## Probable D-2-hydroxyglutarate dehydrogenase, mitochondrial (D2HGDH) in Oryza sativa

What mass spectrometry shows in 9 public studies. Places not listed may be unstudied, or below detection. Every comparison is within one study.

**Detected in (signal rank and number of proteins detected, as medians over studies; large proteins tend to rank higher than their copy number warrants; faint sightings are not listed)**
leaf (Oryza sativa with Magnaporthe oryzae) | rank 330 of 2300 (1 study)
seedling | rank 830 of 4200 (1 study)
seed | rank 1500 of 6000 (1 study)
leaf | rank 1800 of 6800 (6 studies, 510 to 2900)
anther | rank 920 of 1700 (1 study)
shoot | rank 1500 of 4300 (1 study)
shoot (Oryza sativa with Rhizoctonia solani) | rank 1600 of 4300 (1 study)

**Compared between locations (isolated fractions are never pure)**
seed vs leaf, in Oryza sativa: 2.2-fold higher (n=3)